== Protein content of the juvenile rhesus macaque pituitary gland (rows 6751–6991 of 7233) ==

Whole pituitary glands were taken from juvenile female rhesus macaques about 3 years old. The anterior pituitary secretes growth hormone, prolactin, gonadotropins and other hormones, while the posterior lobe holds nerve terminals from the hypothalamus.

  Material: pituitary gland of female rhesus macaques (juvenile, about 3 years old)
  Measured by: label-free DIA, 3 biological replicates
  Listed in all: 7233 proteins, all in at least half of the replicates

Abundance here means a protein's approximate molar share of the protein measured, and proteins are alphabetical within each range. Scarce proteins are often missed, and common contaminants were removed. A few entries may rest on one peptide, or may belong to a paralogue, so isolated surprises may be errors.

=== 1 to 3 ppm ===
A0A1D5Q1G1; A0A1D5Q1H2; A0A1D5Q317; A0A1D5Q360; A0A1D5Q3M8; A0A1D5Q3U6; A0A1D5Q4R2; A0A1D5Q5U3; A0A1D5Q6F3; A0A1D5Q8Z2; A0A1D5Q9F9; Probable ATP-dependent RNA helicase DDX56 (A0A1D5QAL8); NmrA-like family domain-containing protein 1 (A0A1D5QI23); A0A1D5QIE3; A0A1D5QJ79; A0A1D5QKR4.
A0A1D5QP12; A0A1D5QRD8; A0A1D5QRT9; A0A1D5QTQ9; A0A1D5QVA8; A0A1D5R205; A0A1D5R733; A0A1D5R9A7; A0A1D5RAZ4; A0A1D5RBK6; A0A1D5RIC7; Cytospin-A (ADORA2A); Adipocyte enhancer-binding protein 1 (AEBP1); Abelson helper integration site 1 (AHI1); Alpha-1,3-glucosyltransferase (ALG6); Angiopoietin like 7 (ANGPTL7).
Anthrax toxin receptor 1 (ANTXR1); Apoptotic protease-activating factor 1 (APAF1); Arginase (ARG2); Arylsulfatase K (ARSK); ArfGAP with SH3 domain, ankyrin repeat and PH domain 1 (ASAP1); Calcium-transporting ATPase (ATP2B2); Lipid droplet-regulating VLDL assembly factor AUP1 (AUP1); Advillin (AVIL); BH3-interacting domain death agonist (BID); Baculoviral IAP repeat containing 2 (BIRC2); BRCA1-associated protein (BRAP); Bromodomain containing 1 (BRD1); Transcription factor IIIB 90 kDa subunit (BRF1); RING-type E3 ubiquitin transferase (BTN3A3); Chromosome 9 open reading frame 78 (C9orf78); Calretinin (CALB2).
Cathelicidin antimicrobial peptide (CAMP); Calpain-5 (CAPN5); CASK interacting protein 2 (CASKIN2); Chromobox 6 (CBX6); Coiled-coil domain-containing protein 80 (CCDC80); CCM2 scaffold protein (CCM2); Cyclin-dependent kinase 12 (CDK12); Complement factor H related 5 (CFHR2); Histone deacetylase 8 (CITED1); Metal transporter (CNNM2); Contactin 4 (CNTN4); Carboxypeptidase N subunit 2 (CPN2); Cleavage and polyadenylation specificity factor subunit 4 (CPSF4); Ceramide-1-phosphate transfer protein (CPTP); non-specific serine/threonine protein kinase (CSNK1G1); Catenin delta-2 (CTNND2).
NADPH oxidase 2 (CYBB); Death domain-associated protein 6 (DAXX); 5'-(N(7)-methylguanosine 5'-triphospho)-[mRNA] hydrolase (DCP1A); DENN domain containing 4A (DENND4A); DnaJ homolog subfamily C member 1 (DNAJC1); DNA (cytosine-5)-methyltransferase (DNMT1); Dedicator of cytokinesis 1 (DOCK1); dolichol kinase (DOLK); DOP1 leucine zipper like protein B (DOP1B); E3 ubiquitin-protein ligase (DTX2); UV-stimulated scaffold protein A (EGK_00057); FYVE-type domain-containing protein (EGK_00764); ATP-binding cassette sub-family B member 10, mitochondrial (EGK_02151); BPI fold-containing family A member 1 (EGK_02504); FGFR1 oncogene partner 2 (EGK_03478); Interferon-induced helicase C domain-containing protein 1 (EGK_04479).
Small ribosomal subunit protein uS5m (EGK_05560); Vitamin K-dependent protein C (EGK_05773); p14-INK4b (EGK_07655); Transcription elongation factor, mitochondrial (EGK_08374); U3 small nucleolar RNA-associated protein 18 homolog (EGK_08538); ADAM metallopeptidase domain 22 (EGK_13962); Thrombospondin-2 (EGK_15524); Tandem C2 domains nuclear protein (EGK_18467); Modulator of apoptosis 1 (EGK_18480); Glutamate-rich protein 1 (EGK_18639); Transformation-related gene 16 protein (EGK_19347); Protein HGH1 homolog (EGK_19361); Engulfment and cell motility 3 (ELMO3); Ectonucleotide pyrophosphatase/phosphodiesterase family member 5 (ENPP5); receptor protein-tyrosine kinase (EPHA4); Endothelial cell-selective adhesion molecule (ESAM).
Endothelial cell-specific molecule 1 (ESM1); Exostosin-1 (EXT1); F6PZZ0; F6QKR4; F6SC78; F6VEP6; F6VJV3; F6Y0T1; F6YUN7; F7AGN0; F7BLN5; F7BLV9; F7C564; F7D5B3; F7F3H5; F7H6G9.
F7H986; Ras-interacting protein 1 (F7HJH1); F7HQ87; F7HQD5; F7HS27; FGGY carbohydrate kinase domain containing (FGGY); Fibronectin type III domain-containing protein 3B (FNDC3B); Rap guanine nucleotide exchange factor 6 (FNIP1); Forkhead box protein O1 (FOXO1); GRB2 associated binding protein 1 (GAB1); Glutamyl-tRNA(Gln) amidotransferase subunit C, mitochondrial (GATC); Gem nuclear organelle associated protein 4 (GEMIN4); G-protein-signaling modulator 1 (GPSM1); G protein-coupled receptor kinase (GRK6); Guanylate cyclase soluble subunit alpha-2 (GUCY1A2); Histone deacetylase 10 (HDAC10).
HEXIM P-TEFb complex subunit 2 (HEXIM2); Hematopoietic prostaglandin D synthase (HPGDS); ICOS ligand (ICOSLG); Intraflagellar transport protein 46 homolog (IFT46); DNA-binding protein SMUBP-2 (IGHMBP2); Importin-11 (IPO11); Integrin beta (ITGB2); Inositol 1,4,5-trisphosphate receptor-interacting protein (ITPRIP); Junctional adhesion molecule B (JAM2); Kalirin (KALRN); Histone acetyltransferase (KAT8); Bifunctional peptidase and arginyl-hydroxylase JMJD5 (KDM8); Kelch-like ECH-associated protein 1 (KEAP1); Histone-lysine N-methyltransferase 2D (KMT2D); Hormone-sensitive lipase (LIPE); Leiomodin-1 (LMOD1).
C2H2-type domain-containing protein (LOC106994818); Nuclear factor NF-kappa-B p100 subunit (LOC714689); Unconventional myosin-IXb (LOC719690); Mitogen-activated protein kinase kinase kinase kinase (MAP4K5); Matrilin-2 (MATN2); Mediator of RNA polymerase II transcription subunit 14 (MED14); Mediator of RNA polymerase II transcription subunit 29 (MED29); Myocyte enhancer factor 2C (MEF2C); Multiple epidermal growth factor-like domains protein 10 (MEGF10); Molybdate-anion transporter (MFSD5); [F-actin]-monooxygenase MICAL1 (MICAL1); Mitotic deacetylase associated SANT domain protein (MIDEAS); Vacuolar fusion protein MON1 homolog (MON1A); Mesothelin (MSLN); Myotubularin-related protein 12 (MTMR12); Phosphatidylinositol-3,5-bisphosphate 3-phosphatase MTMR2 (MTMR2).
Microtubule associated scaffold protein 2 (MTUS2); Myelin transcription factor 1 (MYT1); N-alpha-acetyltransferase 40 (NAA40); Protein NDNF (NDNF); E3 ubiquitin-protein ligase (NEDD4); RNA-binding protein NOB1 (NOB1); Neuropeptide W (NPW); Ribosyldihydronicotinamide dehydrogenase [quinone] (NQO2); Origin recognition complex subunit 2 (ORC2); Oxysterol-binding protein (OSBPL3); Poly(A) binding protein cytoplasmic 1 like 2A (PABPC1L2A); Protein-L-isoaspartate (D-aspartate) O-methyltransferase domain containing 2 (PCMTD2); Phosphatidylcholine transfer protein (PCTP); Phosphodiesterase (PDE5A); Platelet-derived growth factor receptor beta (PDGFRB); Protein inhibitor of activated STAT 1 (PIAS1).
Phosphoinositide phospholipase C (PLCL1); Phosphoinositide phospholipase C (PLCL2); Phospholipase D family member 5 (PLD5); RNA polymerase III subunit E (POLR3E); Paraoxonase (PON1); PPFIA binding protein 2 (PPFIBP2); Serine/threonine-protein phosphatase 2A 56 kDa regulatory subunit (PPP2R5B); Protein phosphatase 4 regulatory subunit 3B (PPP4R3B); Mitochondrial ribonuclease P catalytic subunit (PRORP); Serine protease 23 (PRSS23); protein-tyrosine-phosphatase (PTPRM); Receptor-type tyrosine-protein phosphatase zeta (PTPRZ1); Pseudouridylate synthase 7 homolog (PUS7); Beta-actin (Q6H2Y0); Rab11 family-interacting protein 5 (RAB11FIP5); Ras GTPase-activating protein 3 (RASA3).
RNA binding motif protein 19 (RBM19); Replication factor C subunit 1 (RFC1); Regulator of microtubule dynamics protein 2 (RMDN2); E3 ubiquitin-protein ligase RNF149 (RNF149); E3 ubiquitin-protein ligase RNF213 (RNF213); SCY1-like protein 2 (SCYL2); Protein SERAC1 (SERAC1); Plasminogen activator inhibitor 1 RNA-binding protein isoform 1 (SERBP1); Solute carrier family 25 member 35 (SLC25A35); Choline transporter-like protein (SLC44A3); Structural maintenance of chromosomes protein (SMC2); Single-strand selective monofunctional uracil DNA glycosylase (SMUG1); Sorting nexin-16 (SNX16); SP140 nuclear body protein (SP140); Spermatosis associated serine rich 2 (SPATS2); Msx2-interacting protein (SPEN).
sphingosine kinase (SPHK2); Spectrin beta chain, brain 3 isoform sigma5 (SPTBN4); SLIT-ROBO Rho GTPase-activating protein 2 (SRGAP2); Single-stranded DNA-binding protein 4 isoform a (SSBP4); Nesprin-2 (SYNE2); TGF-beta-activated kinase 1 and MAP3K7-binding protein 2 (TAB2); TRAF family member associated NFKB activator (TANK); Antigen peptide transporter 2 (TAP2); Threonine aspartase 1 (TASP1); Transcription factor 20 (TCF20); Transferrin receptor protein 1 (TFRC); TNF alpha induced protein 2 (TNFAIP2); Trophoblast glycoprotein (TPBG); Thioredoxin-like protein (TXNL4A); tRNA wybutosine-synthesizing protein 3 homolog (TYW3); U3 small nucleolar RNA-associated protein 15 homolog (UTP15).
U3 small nucleolar RNA-associated protein 25 homolog (UTP25); Vang-like protein (VANGL2); Vestigial like family member 4 (VGLL4); Serine/threonine-protein kinase VRK1 (VRK1); Wings apart-like protein homolog (WAPL); WD repeat-containing protein 75 (WDR75); WD repeat-containing protein 89 (WDR89); Nucleoporin NDC1 (YIPF1); Zinc finger BED domain-containing protein 1 (ZBED1); Zinc finger and BTB domain-containing protein 7A (ZBTB7A); Zinc finger protein X-linked (ZFX); Protrudin (ZFYVE27); Zinc finger MIZ-type containing 1 (ZMIZ1); Zinc finger protein 512B (ZNF512B); Zinc finger protein 768 (ZNF768); Zinc finger protein 787 (ZNF787).
Protein zyg-11 homolog B (ZYG11B).